Title: Ermap – Erythroid membrane-associated protein in Mus musculus

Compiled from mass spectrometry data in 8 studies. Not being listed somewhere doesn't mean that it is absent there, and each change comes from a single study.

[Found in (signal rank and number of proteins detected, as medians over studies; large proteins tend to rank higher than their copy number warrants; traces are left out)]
* reticulocytes: no. 610 of 2000 (1 study)
* spleen: no. 3100 of 7900 (4 studies, 1800 to 4800)
* femur: no. 2900 of 6200 (1 study)
* pelvis: no. 3100 of 6100 (1 study)
* bone marrow: no. 4100 of 7600 (2 studies, 3600 to 4700)
* forearm bone: no. 3800 of 6400 (1 study)

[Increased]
* Slc6a6 (TauT) knockout vs wild type, in Lin-negative leukemia stem cells sorted from spleens of leukemic mice: 2.6× (n=5)

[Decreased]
* adenine-induced chronic kidney disease vs control diet, both vehicle-treated, in tibial bone marrow of adult male C57BL/6JCrl mice: 1.5× (n=5)
* 4 weeks vs 1 week of age, in spleen of C57BL/6J mice: 1.8× (n=10)
* 8 weeks vs 4 weeks of age, in spleen of C57BL/6J mice: 1.9× (n=10)